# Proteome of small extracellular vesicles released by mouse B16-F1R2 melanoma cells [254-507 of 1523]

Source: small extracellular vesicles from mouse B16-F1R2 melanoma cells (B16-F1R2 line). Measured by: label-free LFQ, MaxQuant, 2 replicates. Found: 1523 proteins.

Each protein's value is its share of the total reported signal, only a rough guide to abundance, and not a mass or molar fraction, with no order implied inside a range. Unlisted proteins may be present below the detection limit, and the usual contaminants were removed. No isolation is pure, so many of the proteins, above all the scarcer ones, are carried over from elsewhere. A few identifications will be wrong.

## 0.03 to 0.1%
Aco1 (Cytoplasmic aconitate hydratase): usual location: cytoplasm and cytosol; Acsbg1 (Long-chain-fatty-acid--CoA ligase ACSBG1): usual location: cytoplasm and cytoplasmic vesicle; Adgre5 (Adhesion G protein-coupled receptor E5): usual location: cell membrane and secreted; Adipor1 (Adiponectin receptor protein 1): usual location: cell membrane; Akr1a1 (Aldo-keto reductase family 1 member A1): usual location: cytoplasm and cytosol; Antxr2 (Anthrax toxin receptor 2): usual location: membrane; Anxa2 (Annexin A2): usual location: secreted and extracellular space; Apold1 (Apolipoprotein L domain containing 1); Arhgdia (Rho GDP-dissociation inhibitor 1): usual location: cytoplasm; Asah1 (Acid ceramidase): usual location: lysosome and secreted; Ass1 (Argininosuccinate synthase): usual location: cytoplasm and cytosol; Atic (Bifunctional purine biosynthesis protein ATIC): usual location: cytoplasm and cytosol; Atp13a3 (Polyamine-transporting ATPase 13A3): usual location: recycling endosome membrane and early endosome membrane; Atp2b1 (Plasma membrane calcium-transporting ATPase 1): usual location: cell membrane and basolateral cell membrane; Atp5f1b (ATP synthase F(1) complex catalytic subunit beta, mitochondrial): usual location: mitochondrion; Atp6v0c (V-type proton ATPase 16 kDa proteolipid subunit c): usual location: cytoplasmic vesicle and clathrin-coated vesicle membrane; Atp6v1a (V-type proton ATPase catalytic subunit A): usual location: cytoplasm and cytosol; Atp6v1b2 (V-type proton ATPase subunit B, brain isoform): usual location: apical cell membrane and melanosome; Atrn (Attractin): usual location: cell membrane; Bmpr1a (Bone morphogenetic protein receptor type-1A): usual location: cell membrane and cell surface; Brox (BRO1 domain-containing protein BROX): usual location: nucleus; Cadm4 (Cell adhesion molecule 4): usual location: membrane; Calr (Calreticulin): usual location: endoplasmic reticulum and cytoplasm; Cct3 (T-complex protein 1 subunit gamma): usual location: cytoplasm; Cct5 (T-complex protein 1 subunit epsilon): usual location: cytoplasm and cytoskeleton; Cdc42 (Cell division control protein 42 homolog): usual location: cell membrane and midbody; Cdh2 (Cadherin-2): usual location: cell membrane and sarcolemma; Chmp2a (Charged multivesicular body protein 2a): usual location: late endosome membrane and cytoplasm; Cit (Citron Rho-interacting kinase): usual location: cytoplasm; Clu (Clusterin): usual location: secreted and nucleus.
Cmip (C-Maf-inducing protein): usual location: nucleus and cytoplasm; Cnnm4 (Metal transporter CNNM4): usual location: cell membrane; Col6a1 (Collagen alpha-1(VI) chain): usual location: secreted and extracellular space; Comp (Cartilage oligomeric matrix protein): usual location: secreted and extracellular space; Csnk1g3 (Casein kinase I isoform gamma-3): usual location: cytoplasm; Ctnna1 (Catenin alpha-1): usual location: cytoplasm and cytoskeleton; Ctnnd1 (Catenin delta-1): usual location: cell junction and adherens junction; Dnajc5 (DnaJ homolog subfamily C member 5): usual location: cytoplasm and cytosol; Eif4a1 (Eukaryotic initiation factor 4A-I): usual location: cytoplasm and perinuclear region; Emb (Embigin): usual location: cell membrane and synapse; Emilin1 (EMILIN-1): usual location: secreted and extracellular space; Eps8 (Epidermal growth factor receptor kinase substrate 8): usual location: cytoplasm and cell cortex; F3 (Tissue factor): usual location: membrane; Fam174b (Membrane protein FAM174B): usual location: cell membrane and Golgi; Fam234b (Protein FAM234B): usual location: membrane and Golgi; Fasn (Fatty acid synthase): usual location: cytoplasm and melanosome; Fkbp1a (Peptidyl-prolyl cis-trans isomerase FKBP1A): usual location: cytoplasm and cytosol; Flot1 (Flotillin-1): usual location: cell membrane and endosome; Fyn (Tyrosine-protein kinase Fyn): usual location: cytoplasm and nucleus; Gabarapl2 (Gamma-aminobutyric acid receptor-associated protein-like 2): usual location: cytoplasmic vesicle and autophagosome; Ggt7 (Glutathione hydrolase 7): usual location: membrane; Gna13 (Guanine nucleotide-binding protein subunit alpha-13): usual location: membrane and melanosome; Gnaq (Guanine nucleotide-binding protein G(q) subunit alpha): usual location: cell membrane and Golgi; Gng12 (Guanine nucleotide-binding protein G(I)/G(S)/G(O) subunit gamma-12): usual location: cell membrane; Gpr137b (Integral membrane protein GPR137B): usual location: lysosome; Hsp90b1 (Endoplasmin): usual location: endoplasmic reticulum and sarcoplasmic reticulum lumen; Hspa5 (Endoplasmic reticulum chaperone BiP): usual location: endoplasmic reticulum and melanosome; Hspd1 (60 kDa heat shock protein, mitochondrial): usual location: mitochondrion; Il1rap (Interleukin-1 receptor accessory protein): usual location: cell membrane and secreted; Ilk (Scaffold protein ILK): usual location: cell junction and focal adhesion.
Jam3 (Junctional adhesion molecule C): usual location: cell membrane and cell junction; Kif14 (Kinesin-like protein); Ldha (L-lactate dehydrogenase A chain): usual location: cytoplasm; Lrp10 (Low-density lipoprotein receptor-related protein 10): usual location: membrane and coated pit; Lrp12 (Low-density lipoprotein receptor-related protein 12): usual location: membrane and coated pit; M6pr (Cation-dependent mannose-6-phosphate receptor): usual location: lysosome; Marcks (Myristoylated alanine-rich C-kinase substrate): usual location: cell membrane and cytoplasm; Mcoln3 (Mucolipin-3): usual location: early endosome membrane and late endosome membrane; Mvb12a (Multivesicular body subunit 12A): usual location: cytoplasm and cytoskeleton; Myl6 (Myosin light polypeptide 6); Myo1c (Unconventional myosin-Ic): usual location: cytoplasm and nucleus; Nectin2 (Nectin-2): usual location: cell membrane; Nedd4 (E3 ubiquitin-protein ligase NEDD4): usual location: cytoplasm and nucleus; Neo1 (Neogenin): usual location: cell membrane; Nme2 (Nucleoside diphosphate kinase B): usual location: cytoplasm and cell projection; Npdc1 (Neural proliferation differentiation and control protein 1): usual location: membrane; Nrp1 (Neuropilin-1): usual location: mitochondrion and cell membrane; Pcbp1 (Poly(rC)-binding protein 1): usual location: nucleus and cytoplasm; Pgam1 (Phosphoglycerate mutase 1); Pi4k2a (Phosphatidylinositol 4-kinase type 2-alpha): usual location: Golgi and membrane raft; Ppp2r1a (Serine/threonine-protein phosphatase 2A 65 kDa regulatory subunit A alpha isoform): usual location: cytoplasm and nucleus; Ptpn11 (Tyrosine-protein phosphatase non-receptor type 11): usual location: cytoplasm; Ptprm (Receptor-type tyrosine-protein phosphatase mu): usual location: cell membrane; Pygl (Glycogen phosphorylase, liver form): usual location: cytoplasm and cytosol; Rab11b/Rab11a (Ras-related protein Rab-11B): usual location: recycling endosome membrane and cytoplasmic vesicle; Rac1/Rac3/Rac2 (Ras-related C3 botulinum toxin substrate 1): usual location: cell membrane and melanosome; Rdx (Radixin): usual location: cell membrane and cytoplasm; Rell1 (RELT-like protein 1): usual location: cell membrane; Rhod (Rho-related GTP-binding protein RhoD): usual location: cell membrane and early endosome; Rpl17 (Large ribosomal subunit protein uL22): usual location: cytoplasm.
Rpl18 (Large ribosomal subunit protein eL18): usual location: cytoplasm and cytosol; Rpl19 (Large ribosomal subunit protein eL19): usual location: cytoplasm; Rpl3 (Large ribosomal subunit protein uL3): usual location: nucleus and nucleolus; Rpl6 (Large ribosomal subunit protein eL6): usual location: cytoplasm and cytosol; Rpl7 (Large ribosomal subunit protein uL30): usual location: cytoplasm; Rpl7a (Large ribosomal subunit protein eL8): usual location: cytoplasm; Rps4x (Small ribosomal subunit protein eS4): usual location: cytoplasm and nucleus; Scamp2 (Secretory carrier-associated membrane protein 2): usual location: Golgi and recycling endosome membrane; Scamp3 (Secretory carrier-associated membrane protein 3): usual location: membrane; Scarb2 (Lysosome membrane protein 2): usual location: lysosome; Sdc1 (Syndecan-1): usual location: membrane and secreted; Sema4c (Semaphorin-4C): usual location: postsynaptic density membrane and cytoplasmic vesicle; Slc4a8 (Electroneutral sodium bicarbonate exchanger 1): usual location: cell membrane and apical cell membrane; Snap23 (Synaptosomal-associated protein 23): usual location: cell membrane and synapse; Snx3 (Sorting nexin-3): usual location: early endosome and cytoplasmic vesicle; Stom (Stomatin): usual location: cell membrane and cytoplasm; Tcirg1 (V-type proton ATPase subunit a); Tgfbr1 (TGF-beta receptor type-1): usual location: cell membrane and cell junction; Tgfbr2 (TGF-beta receptor type-2): usual location: cell membrane and membrane raft; Tjp2 (Tight junction protein 2): usual location: cell junction and adherens junction; Tm7sf3 (Transmembrane 7 superfamily member 3): usual location: cell membrane; Tmem51 (Transmembrane protein 51): usual location: membrane; Tmem87a (Transmembrane protein 87A): usual location: cell membrane and Golgi; Tspan3 (Tetraspanin-3): usual location: membrane; Tspan9 (Tetraspanin-9): usual location: membrane; Ttyh3 (Protein tweety homolog 3): usual location: cell membrane; Tyro3 (Tyrosine-protein kinase receptor TYRO3): usual location: cell membrane; Uba1 (Ubiquitin-like modifier-activating enzyme 1): usual location: cytoplasm and mitochondrion; Usp8 (Ubiquitin carboxyl-terminal hydrolase 8): usual location: cytoplasm and nucleus; Vat1 (Synaptic vesicle membrane protein VAT-1 homolog): usual location: cytoplasm and mitochondrion.
Vim (Vimentin): usual location: cytoplasm and cytoskeleton; Vps35 (Vacuolar protein sorting-associated protein 35): usual location: cytoplasm and membrane; Vps37c (Vacuolar protein sorting-associated protein 37C): usual location: late endosome membrane; Vps4a (Vacuolar protein sorting-associated protein 4A): usual location: late endosome membrane and midbody; Vti1b (Vesicle transport through interaction with t-SNAREs homolog 1B): usual location: early endosome membrane and late endosome membrane; Wbp2 (WW domain-binding protein 2): usual location: cytoplasm and nucleus; Wdfy1 (WD repeat and FYVE domain-containing protein 1): usual location: early endosome; Ywhag (14-3-3 protein gamma): usual location: cytoplasm and cytosol; Ywhaq (14-3-3 protein theta): usual location: cytoplasm.

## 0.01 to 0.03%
Abcb1b/Abcb1a (ATP-dependent translocase ABCB1): usual location: cell membrane and apical cell membrane; Abcc4 (ATP-binding cassette sub-family C member 4): usual location: basolateral cell membrane and apical cell membrane; Abcc5 (ATP-binding cassette sub-family C member 5): usual location: basolateral cell membrane and Golgi; Acly (ATP-citrate synthase): usual location: cytoplasm and cytosol; Actn4 (Alpha-actinin-4): usual location: nucleus and cytoplasm; Acvr1 (Activin receptor type-1): usual location: membrane; Acvrl1 (Activin receptor type-1-like): usual location: cell membrane; Aebp1 (Adipocyte enhancer-binding protein 1): usual location: secreted and cytoplasm.
Aldh1l1 (Cytosolic 10-formyltetrahydrofolate dehydrogenase): usual location: cytoplasm and cytosol; Ankrd46 (Ankyrin repeat domain-containing protein 46): usual location: membrane; Antxr1 (Anthrax toxin receptor 1): usual location: cell membrane and cell projection; Anxa1 (Annexin A1): usual location: nucleus and cytoplasm; App (Amyloid-beta precursor protein): usual location: cell membrane and membrane; Arf6 (ADP-ribosylation factor 6): usual location: cytoplasm and cytosol; Arl8b (ADP-ribosylation factor-like protein 8B): usual location: late endosome membrane and lysosome; Atp11a (Phospholipid-transporting ATPase IH): usual location: cell membrane and early endosome.
Atp2c1 (Calcium-transporting ATPase type 2C member 1): usual location: Golgi; Bag3 (BAG family molecular chaperone regulator 3): usual location: nucleus and cytoplasm; Cad (Multifunctional protein CAD): usual location: cytoplasm and nucleus; Cct4 (T-complex protein 1 subunit delta): usual location: cytoplasm and melanosome; Cct6a (T-complex protein 1 subunit zeta): usual location: cytoplasm; Cct8 (T-complex protein 1 subunit theta): usual location: cytoplasm and cytoskeleton; Cfl2 (Cofilin-2): usual location: nucleus and cytoplasm; Chmp5 (Charged multivesicular body protein 5): usual location: cytoplasm and cytosol.
Clec11a (C-type lectin domain family 11 member A): usual location: cytoplasm and secreted; Clic4 (Chloride intracellular channel protein 4): usual location: cytoplasm and cytoskeleton; Cnnm3 (Metal transporter CNNM3): usual location: cell membrane; Col6a3 (Collagen alpha-3(VI) chain); Cr1l (Complement component receptor 1-like protein): usual location: membrane; Csnk2a1 (Casein kinase II subunit alpha): usual location: nucleus; Cystm1 (Cysteine-rich and transmembrane domain-containing protein 1): usual location: membrane; Dbi (Acyl-CoA-binding protein): usual location: endoplasmic reticulum and Golgi.
Dpysl2 (Dihydropyrimidinase-related protein 2): usual location: cytoplasm and cytosol; Dynll1/Dynll2 (Dynein light chain 1, cytoplasmic): usual location: cytoplasm and cytoskeleton; Ehd3 (EH domain-containing protein 3): usual location: recycling endosome membrane and cell membrane; Epb41l2 (Band 4.1-like protein 2): usual location: cytoplasm and cytoskeleton; Erbin (Erbin): usual location: cell junction and hemidesmosome; Glmp (Glycosylated lysosomal membrane protein): usual location: lysosome; Gna11 (Guanine nucleotide-binding protein subunit alpha-11): usual location: cell membrane and cytoplasm; Gpr143 (G-protein coupled receptor 143): usual location: melanosome membrane and lysosome.
Grb2 (Growth factor receptor-bound protein 2): usual location: nucleus and cytoplasm; Hgs (Hepatocyte growth factor-regulated tyrosine kinase substrate): usual location: cytoplasm and early endosome membrane; Hgsnat (Heparan-alpha-glucosaminide N-acetyltransferase): usual location: lysosome; Hras (GTPase HRas): usual location: cell membrane and Golgi; Iap (IgE-binding protein); Ifnar1 (Interferon alpha/beta receptor 1): usual location: cell membrane and late endosome; Iqgap1 (Ras GTPase-activating-like protein IQGAP1): usual location: cell membrane and nucleus; Kdm3b (Lysine-specific demethylase 3B): usual location: nucleus.
Kpnb1 (Importin subunit beta-1): usual location: cytoplasm and nucleus; Lamc1 (Laminin subunit gamma-1): usual location: secreted and extracellular space; Lamtor1 (Ragulator complex protein LAMTOR1): usual location: lysosome and late endosome membrane; Lrp6 (Low-density lipoprotein receptor-related protein 6): usual location: cell membrane and endoplasmic reticulum; Lrrc8a (Volume-regulated anion channel subunit LRRC8A): usual location: cell membrane and lysosome; Mib1 (E3 ubiquitin-protein ligase MIB1): usual location: cytoplasm and cytoskeleton; Mitd1 (MIT domain-containing protein 1): usual location: late endosome membrane and midbody; Mov10 (Putative helicase MOV-10): usual location: cytoplasm and p-body.
Mreg (Melanoregulin): usual location: apical cell membrane and melanosome membrane; Mvp (Major vault protein): usual location: cytoplasm and nucleus; Myof (Myoferlin): usual location: cell membrane and nucleus; Nap1l1 (Nucleosome assembly protein 1-like 1): usual location: nucleus and cytoplasm; Napa (Alpha-soluble NSF attachment protein): usual location: cell membrane; Nbr1 (Next to BRCA1 gene 1 protein): usual location: cytoplasm and cytoplasmic vesicle; Ncam1 (Neural cell adhesion molecule 1); Ncoa4 (Nuclear receptor coactivator 4): usual location: cytoplasmic vesicle and autophagosome.
Ndrg1 (Protein NDRG1): usual location: cytoplasm and cytosol; Nuak2 (NUAK family SNF1-like kinase 2); Ogn (Mimecan): usual location: secreted and extracellular space; P2rx4 (P2X purinoceptor 4): usual location: cell membrane and lysosome; P4hb (Protein disulfide-isomerase): usual location: endoplasmic reticulum and melanosome; Pacsin2 (Protein kinase C and casein kinase substrate in neurons protein 2): usual location: cytoplasm and cytoskeleton; Pacsin3 (Protein kinase C and casein kinase II substrate protein 3): usual location: cytoplasm and cell membrane; Pdia3 (Protein disulfide-isomerase A3): usual location: endoplasmic reticulum and melanosome.
Pgs1 (CDP-diacylglycerol--glycerol-3-phosphate 3-phosphatidyltransferase, mitochondrial): usual location: mitochondrion; Phgdh (D-3-phosphoglycerate dehydrogenase); Plekhb2 (Pleckstrin homology domain-containing family B member 2): usual location: recycling endosome membrane; Prkar1a (cAMP-dependent protein kinase type I-alpha regulatory subunit): usual location: cell membrane; Ptprd (Receptor-type tyrosine-protein phosphatase delta): usual location: membrane; Q8C3W1 (Uncharacterized protein C1orf198 homolog): usual location: cytoplasm; Rab10 (Ras-related protein Rab-10): usual location: cytoplasmic vesicle membrane and Golgi; Rab2a/Rab2b (Ras-related protein Rab-2A): usual location: endoplasmic reticulum and melanosome.
Rab6a (Ras-related protein Rab-6A): usual location: Golgi and cytoplasmic vesicle; Ran/Rasl2-9 (GTP-binding nuclear protein Ran): usual location: nucleus and cytoplasm; Rap2c (Ras-related protein Rap-2c): usual location: cytoplasm and recycling endosome membrane; Rhoa (Transforming protein RhoA): usual location: cell membrane and cytoplasm; Rhog (Rho-related GTP-binding protein RhoG): usual location: cell membrane; Rhoj (Rho-related GTP-binding protein RhoJ): usual location: cell membrane; Rpl10/Rpl10l (Large ribosomal subunit protein uL16): usual location: cytoplasm; Rpl13 (Large ribosomal subunit protein eL13): usual location: cytoplasm.
Rpl14 (Large ribosomal subunit protein eL14): usual location: cytoplasm; Rpl15 (Large ribosomal subunit protein eL15): usual location: cytoplasm; Rps2 (Small ribosomal subunit protein uS5): usual location: cytoplasm and nucleus; Rps6 (Small ribosomal subunit protein eS6): usual location: cytoplasm and nucleus; Rps9 (Small ribosomal subunit protein uS4): usual location: cytoplasm and nucleus; Rpsa (Small ribosomal subunit protein uS2): usual location: cell membrane and cytoplasm; Serinc3 (Serine incorporator 3): usual location: cell membrane and Golgi; Serpinh1 (Serpin H1): usual location: endoplasmic reticulum.
Slc12a2 (Solute carrier family 12 member 2): usual location: basolateral cell membrane; Slc12a4 (Solute carrier family 12 member 4): usual location: cell membrane; Slc1a4 (Neutral amino acid transporter A): usual location: membrane and melanosome; Slc20a2 (Sodium-dependent phosphate transporter 2): usual location: cell membrane and apical cell membrane; Slc29a1 (Equilibrative nucleoside transporter 1): usual location: basolateral cell membrane and apical cell membrane; Slc39a1 (Zinc transporter ZIP1): usual location: cell membrane and endoplasmic reticulum; Slc40a1 (Ferroportin): usual location: cell membrane and basolateral cell membrane; Spry2 (Protein sprouty homolog 2): usual location: cytoplasm and cytoskeleton.
St13 (Hsc70-interacting protein): usual location: cytoplasm; Stam2 (Signal transducing adapter molecule 2): usual location: cytoplasm and early endosome membrane; Steap2 (Metalloreductase STEAP2): usual location: cell membrane and endosome membrane; Stx4 (Syntaxin-4): usual location: cell membrane and cell projection; Stx6 (Syntaxin-6): usual location: Golgi and recycling endosome membrane; Stx8 (Syntaxin-8): usual location: membrane; Tcp1 (T-complex protein 1 subunit alpha): usual location: cytoplasm and cytosol; Tmem132a (Transmembrane protein 132A): usual location: Golgi and endoplasmic reticulum.
Tmem30a (Cell cycle control protein 50A): usual location: membrane and cell membrane; Tmem9 (Proton-transporting V-type ATPase complex assembly regulator TMEM9): usual location: lysosome and late endosome membrane; Tnfrsf19 (Tumor necrosis factor receptor superfamily member 19): usual location: cell membrane and secreted; Tnfrsf1a (Tumor necrosis factor receptor superfamily member 1A): usual location: cell membrane and Golgi; Tom1l1 (TOM1-like protein 1): usual location: Golgi and endosome membrane; Tpp1 (Tripeptidyl-peptidase 1): usual location: lysosome and melanosome; Tpt1 (Translationally-controlled tumor protein): usual location: cytoplasm; Ulbp1 (UL16 binding protein 1).
Uxs1 (UDP-glucuronic acid decarboxylase 1): usual location: Golgi; Vdac1 (Non-selective voltage-gated ion channel VDAC1): usual location: mitochondrion and cell membrane; Vta1 (Vacuolar protein sorting-associated protein VTA1 homolog): usual location: cytoplasm and endosome membrane; Wbp1l (WW domain binding protein 1-like): usual location: membrane; Ywhah (14-3-3 protein eta): usual location: cytoplasm.